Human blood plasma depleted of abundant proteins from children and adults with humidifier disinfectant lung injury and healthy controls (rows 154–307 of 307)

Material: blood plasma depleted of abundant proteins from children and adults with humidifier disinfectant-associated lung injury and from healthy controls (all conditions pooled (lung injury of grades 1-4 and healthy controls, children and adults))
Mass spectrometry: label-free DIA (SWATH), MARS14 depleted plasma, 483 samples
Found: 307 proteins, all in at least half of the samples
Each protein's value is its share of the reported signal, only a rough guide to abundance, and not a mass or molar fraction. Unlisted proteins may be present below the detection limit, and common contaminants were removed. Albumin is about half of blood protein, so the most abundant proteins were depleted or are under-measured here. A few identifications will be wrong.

154. TGFBI Transforming growth factor-beta-induced protein ig-h3 — 0.04%
155. IGHA2 Immunoglobulin heavy constant alpha 2 — 0.04%
156. S100A9 Protein S100-A9 — 0.039%
157. CFD Complement factor D — 0.039%
158. IGKV4-1 Immunoglobulin kappa variable 4-1 — 0.037%
159. CST3 Cystatin-C — 0.037%
160. IGHV3-21/IGHV3-11/IGHV3-48/… Immunoglobulin heavy variable 3-21 — 0.037%
161. LCP1 Plastin-2 — 0.036%
162. FCGBP IgGFc-binding protein — 0.035%
163. PI16 Peptidase inhibitor 16 — 0.035%
164. SERPINA5 Plasma serine protease inhibitor — 0.033%
165. CNDP1 Beta-Ala-His dipeptidase — 0.033%
166. POSTN Periostin — 0.031%
167. THBS1 Thrombospondin-1 — 0.03%
168. CA2 Carbonic anhydrase 2 — 0.03%
169. F7 Coagulation factor VII — 0.03%
170. ANPEP Aminopeptidase N — 0.03%
171. MASP2 Mannan-binding lectin serine protease 2 — 0.029%
172. IGHG1 Immunoglobulin heavy constant gamma 1 — 0.029%
173. ICAM2 Intercellular adhesion molecule 2 — 0.028%
174. GGH Gamma-glutamyl hydrolase — 0.028%
175. APOF Apolipoprotein F — 0.028%
176. APOM Apolipoprotein M — 0.028%
177. DPP4 Dipeptidyl peptidase 4 — 0.027%
178. PROCR Endothelial protein C receptor — 0.027%
179. VWF von Willebrand factor — 0.025%
180. LGALS3BP Galectin-3-binding protein — 0.025%
181. CSF1R Macrophage colony-stimulating factor 1 receptor — 0.025%
182. NCAM1 Neural cell adhesion molecule 1 — 0.025%
183. EFEMP1 EGF-containing fibulin-like extracellular matrix protein 1 — 0.025%
184. CRISP3 Cysteine-rich secretory protein 3 — 0.024%
185. PVR Poliovirus receptor — 0.024%
186. CAT Catalase — 0.024%
187. MAN1A1 Mannosyl-oligosaccharide 1,2-alpha-mannosidase IA — 0.023%
188. AOC3 Amine oxidase [copper-containing] 3 — 0.022%
189. LDHB L-lactate dehydrogenase B chain — 0.022%
190. PTGDS Prostaglandin-H2 D-isomerase — 0.021%
191. CRTAC1 Cartilage acidic protein 1 — 0.021%
192. LAMP1 Lysosome-associated membrane glycoprotein 1 — 0.021%
193. PLTP Phospholipid transfer protein — 0.02%
194. GAPDH Glyceraldehyde-3-phosphate dehydrogenase — 0.02%
195. ACTC1 Actin, alpha cardiac muscle 1 — 0.02%
196. CHL1 Neural cell adhesion molecule L1-like protein — 0.02%
197. SOD3 Extracellular superoxide dismutase [Cu-Zn] — 0.019%
198. PCYOX1 Prenylcysteine oxidase 1 — 0.018%
199. COLEC11 Collectin-11 — 0.018%
200. DBH Dopamine beta-hydroxylase — 0.018%
201. PEPD Xaa-Pro dipeptidase — 0.017%
202. MCAM Cell surface glycoprotein MUC18 — 0.017%
203. COMP Cartilage oligomeric matrix protein — 0.017%
204. IGKV1-5 Immunoglobulin kappa variable 1-5 — 0.017%
205. PCOLCE Procollagen C-endopeptidase enhancer 1 — 0.017%
206. CD163 Scavenger receptor cysteine-rich type 1 protein M130 — 0.017%
207. YWHAQ/YWHAB/SFN/… 14-3-3 protein theta — 0.016%
208. IL1RAP Interleukin-1 receptor accessory protein — 0.016%
209. LAMP2 Lysosome-associated membrane glycoprotein 2 — 0.016%
210. HSPA5 Endoplasmic reticulum chaperone BiP — 0.016%
211. MINPP1 Multiple inositol polyphosphate phosphatase 1 — 0.015%
212. IGHV1-46 Immunoglobulin heavy variable 1-46 — 0.015%
213. EZR/MSN Ezrin — 0.014%
214. ICAM1 Intercellular adhesion molecule 1 — 0.014%
215. ENPP2 Autotaxin — 0.013%
216. IGHV3-23/IGHV3-30/IGHV3-30-5 Immunoglobulin heavy variable 3-23 — 0.013%
217. BST1 ADP-ribosyl cyclase/cyclic ADP-ribose hydrolase 2 — 0.013%
218. ALDOA Fructose-bisphosphate aldolase A — 0.013%
219. CDH13 Cadherin-13 — 0.013%
220. ABI3BP Target of Nesh-SH3 — 0.013%
221. APMAP Adipocyte plasma membrane-associated protein — 0.012%
222. CTBS Di-N-acetylchitobiase — 0.012%
223. BLVRB Flavin reductase (NADPH) — 0.012%
224. FUCA1 Tissue alpha-L-fucosidase — 0.012%
225. COL1A1 Collagen alpha-1(I) chain — 0.012%
226. PTPRG Receptor-type tyrosine-protein phosphatase gamma — 0.012%
227. PTPRJ Receptor-type tyrosine-protein phosphatase eta — 0.012%
228. COL6A3 Collagen alpha-3(VI) chain — 0.012%
229. B2M Beta-2-microglobulin — 0.012%
230. VCAM1 Vascular cell adhesion protein 1 — 0.011%
231. DSG2 Desmoglein-2 — 0.011%
232. HPR Haptoglobin-related protein — 0.011%
233. IGF1 Insulin-like growth factor 1 — 0.011%
234. HSPG2 Basement membrane-specific heparan sulfate proteoglycan core protein — 0.011%
235. S100A6 Protein S100-A6 — 0.011%
236. HSP90B1 Endoplasmin — 0.011%
237. TAGLN2 Transgelin-2 — 0.011%
238. PRDX6 Peroxiredoxin-6 — 0.01%
239. CFHR5 Complement factor H-related protein 5 — 0.01%
240. TNC Tenascin — 0.01%
241. YWHAZ 14-3-3 protein zeta/delta — 0.01%
242. COL6A1 Collagen alpha-1(VI) chain — 0.0099%
243. TFRC Transferrin receptor protein 1 — 0.0098%
244. GNPTG N-acetylglucosamine-1-phosphotransferase subunit gamma — 0.0098%
245. CDH1 Cadherin-1 — 0.0098%
246. NRP1 Neuropilin-1 — 0.0097%
247. RARRES2 Retinoic acid receptor responder protein 2 — 0.0093%
248. FCGR3B Low affinity immunoglobulin gamma Fc region receptor III-B — 0.0092%
249. CRP C-reactive protein — 0.009%
250. VCL Vinculin — 0.009%
251. VIM Vimentin — 0.0089%
252. SELENBP1 Methanethiol oxidase — 0.0089%
253. HYOU1 Hypoxia up-regulated protein 1 — 0.0088%
254. SLC3A2 Amino acid transporter heavy chain SLC3A2 — 0.0087%
255. ALCAM CD166 antigen — 0.0085%
256. LPA Apolipoprotein(a) — 0.0085%
257. CTSD Cathepsin D — 0.0085%
258. GSTO1 Glutathione S-transferase omega-1 — 0.0083%
259. BPGM Bisphosphoglycerate mutase — 0.0083%
260. FAH Fumarylacetoacetase — 0.0082%
261. IGFBP4 Insulin-like growth factor-binding protein 4 — 0.0079%
262. MAN2A1 Alpha-mannosidase 2 — 0.0076%
263. PNP Purine nucleoside phosphorylase — 0.0075%
264. ITGB1 Integrin beta-1 — 0.0068%
265. MSN Moesin — 0.0067%
266. CD109 CD109 antigen — 0.0067%
267. IGF2R Cation-independent mannose-6-phosphate receptor — 0.0063%
268. PFN1 Profilin-1 — 0.0063%
269. DPEP2 Dipeptidase 2 — 0.006%
270. TIMP1 Metalloproteinase inhibitor 1 — 0.006%
271. TKT Transketolase — 0.006%
272. PKM Pyruvate kinase PKM — 0.0058%
273. TF Serotransferrin — 0.0057%
274. SPARC SPARC — 0.0057%
275. ADAMTS13 A disintegrin and metalloproteinase with thrombospondin motifs 13 — 0.0056%
276. CADM1 Cell adhesion molecule 1 — 0.0055%
277. OGN Mimecan — 0.0055%
278. IGFBP2 Insulin-like growth factor-binding protein 2 — 0.0054%
279. NAGLU Alpha-N-acetylglucosaminidase — 0.0053%
280. LTF Lactotransferrin — 0.0052%
281. TPI1 Triosephosphate isomerase — 0.0051%
282. IGFBP6 Insulin-like growth factor-binding protein 6 — 0.005%
283. CACNA2D1 Voltage-dependent calcium channel subunit alpha-2/delta-1 — 0.005%
284. HSPA8 Heat shock cognate 71 kDa protein — 0.0049%
285. PODXL Podocalyxin — 0.0048%
286. FUCA2 Plasma alpha-L-fucosidase — 0.0048%
287. ACTN4/ACTN1 Alpha-actinin-4 — 0.0046%
288. MDH1 Malate dehydrogenase, cytoplasmic — 0.0045%
289. CPQ Carboxypeptidase Q — 0.0044%
290. SPARCL1 SPARC-like protein 1 — 0.0041%
291. CALR Calreticulin — 0.004%
292. DEFA1/DEFA3 Neutrophil defensin 1 — 0.0039%
293. H6PD GDH/6PGL endoplasmic bifunctional protein — 0.0039%
294. ACE Angiotensin-converting enzyme — 0.0037%
295. FERMT3 Fermitin family homolog 3 — 0.0037%
296. TIMP2 Metalloproteinase inhibitor 2 — 0.0036%
297. LRP1 Prolow-density lipoprotein receptor-related protein 1 — 0.0031%
298. NID1 Nidogen-1 — 0.0031%
299. PDIA3 Protein disulfide-isomerase A3 — 0.003%
300. MRC2 C-type mannose receptor 2 — 0.0029%
301. ALDOB Fructose-bisphosphate aldolase B — 0.0027%
302. LAMB1 Laminin subunit beta-1 — 0.0026%
303. P4HB Protein disulfide-isomerase — 0.0022%
304. PF4 Platelet factor 4 — 0.0022%
305. NME2P1/NME1/NME2 Putative nucleoside diphosphate kinase — 0.0021%
306. B3GNT2 N-acetyllactosaminide beta-1,3-N-acetylglucosaminyltransferase 2 — 0.0019%
307. PLXDC2 Plexin domain-containing protein 2 — 0.0018%